# Oxylipins in blood plasma of healthy adult humans

Oxylipins are oxidized fatty acids produced from linoleic, arachidonic, eicosapentaenoic and docosahexaenoic acids by lipoxygenases, cyclooxygenases, cytochrome P450 epoxygenases and non-enzymatic oxidation. Some act as signalling molecules in inflammation and vascular tone. This plasma came from healthy adults who served as controls in a US multi-site study of myalgic encephalomyelitis/chronic fatigue syndrome, and oxylipins were measured by targeted mass spectrometry.

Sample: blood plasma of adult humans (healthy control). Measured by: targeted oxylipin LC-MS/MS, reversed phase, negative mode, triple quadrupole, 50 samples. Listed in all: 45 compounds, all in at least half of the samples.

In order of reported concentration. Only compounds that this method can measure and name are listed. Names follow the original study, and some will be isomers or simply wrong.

Rank	Metabolite	Seen in
1	13S-HODE	50/50
2	9-HODE	50/50
3	9-KODE	50/50
4	12(S)-HETE	50/50
5	13-KODE	50/50
6	14-HDoHE	50/50
7	13-HOTrE	50/50
8	12(13)-EpOME	50/50
9	17-HDoHE	50/50
10	12(13)Ep-9-KODE	50/50
11	15,16-DiHODE	50/50
12	12-HEPE	50/50
13	9-HETE	50/50
14	15-HETE	50/50
15	9,10-DiHOME	50/50
16	5-HETE	50/50
17	9,12,13-TriHOME	50/50
18	11-HETE	50/50
19	9(10)-EpOME	50/50
20	4-HDoHE	50/50
21	8-HETE	50/50
22	15,16-EpODE	46/50
23	9-HOTrE	50/50
24	9,10-EpOME	50/50
25	9(10)-EpODE	48/50
26	17,18-DiHETE	50/50
27	15-HEPE	49/50
28	19,20-DiHDPA	50/50
29	9-HEPE	50/50
30	5-KETE	50/50
31	5S-HEPE	50/50
32	PGF2alpha	48/50
33	12(13)-EpODE	50/50
34	14,15-DiHETrE	50/50
35	6-trans-LTB4	50/50
36	11,12-DiHETrE	50/50
37	14,15-DiHETE	50/50
38	5,6-DiHETrE	50/50
39	9,10-DiHODE	42/50
40	8,9-DiHETrE	50/50
41	8,15-DiHETE	28/50
42	PGD2	25/50
43	15-deoxy-PGJ2	50/50
44	11,12-EpETrE	49/50
45	TXB2	43/50

Oxidation products of linoleic acid, the hydroxy (HODE) and keto (KODE) forms, lead the list, as expected from its abundance in plasma lipids. 12-HETE ranks high. This platelet lipoxygenase product often rises during blood collection and handling, so its plasma level may partly reflect ex vivo platelet activation.